## LOC484960 Anaphylatoxin-like domain-containing protein, Canis lupus [F1P707]

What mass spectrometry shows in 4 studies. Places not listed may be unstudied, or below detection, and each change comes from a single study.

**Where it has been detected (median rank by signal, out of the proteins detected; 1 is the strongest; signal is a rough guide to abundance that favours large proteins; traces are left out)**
- blood plasma; rank 73 of 220 (1 study)
- cerebrospinal fluid; rank 440 of 1000 (1 study)
- mammary tumor; rank 1300 of 2000 (1 study)

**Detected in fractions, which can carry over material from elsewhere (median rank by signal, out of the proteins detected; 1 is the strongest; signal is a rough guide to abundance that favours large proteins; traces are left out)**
- blood serum, depleted of abundant proteins; rank 48 of 370 (1 study)
- cerebrospinal fluid, SEC fraction 5; rank 220 of 1200 (1 study)
- cerebrospinal fluid, SEC fraction 4; rank 250 of 1100 (1 study)

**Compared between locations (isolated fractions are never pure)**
- SEC fraction 3 vs SEC fraction 4 [pooled cerebrospinal fluid from dogs]: 3.3× lower (n=3)
- SEC fraction 3 vs SEC fraction 5 [pooled cerebrospinal fluid from dogs]: 3.3× lower (n=3)